ncs1 (Calcium-binding protein NCS-1), Schizosaccharomyces pombe

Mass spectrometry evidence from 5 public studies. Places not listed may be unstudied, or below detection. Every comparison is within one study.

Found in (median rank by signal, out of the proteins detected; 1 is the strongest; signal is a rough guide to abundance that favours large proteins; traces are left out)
- cultured cells  no. 630 of 2400 (2 studies, 540 to 720)

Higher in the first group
- thiamine (4 h, slp1 repression) vs 0 h — fission yeast p41-nmt1:slp1 cells grown in EMM — 1.6-fold (n=4)
- thiamine (6 h, slp1 repression) vs 0 h — fission yeast p41-nmt1:slp1 cells grown in EMM — 1.5-fold (n=4)
- phosphate-free medium for 8 h vs before starvation — Schizosaccharomyces pombe whole-cell lysates — 1.5-fold
- phosphate-free medium for 12 h vs before starvation — Schizosaccharomyces pombe whole-cell lysates — 1.8-fold
- phosphate-free medium for 24 h vs before starvation — Schizosaccharomyces pombe whole-cell lysates — 2-fold
- phosphate starvation for 12 h vs phosphate-replete medium — culture medium of Schizosaccharomyces pombe cells grown in defined synthetic medium for 12 h — 2.1-fold (n=3)